## LIPC (Hepatic triacylglycerol lipase), Bos taurus

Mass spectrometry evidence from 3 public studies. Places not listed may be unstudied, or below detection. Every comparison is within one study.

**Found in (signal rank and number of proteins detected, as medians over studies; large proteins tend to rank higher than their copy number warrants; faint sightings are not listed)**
- blood serum | rank 260 of 400 (1 study)

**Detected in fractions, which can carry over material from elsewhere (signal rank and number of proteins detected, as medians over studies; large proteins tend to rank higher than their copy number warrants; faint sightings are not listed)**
- fetal bovine serum, small extracellular vesicles | rank 190 of 800 (1 study)
- blood serum, filter-retained particles | rank 300 of 1100 (1 study)

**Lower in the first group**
- heat inactivation after EV depletion vs heat inactivation before EV depletion — small extracellular vesicles isolated by ultracentrifugation from foetal bovine serum — 1.7× (n=3)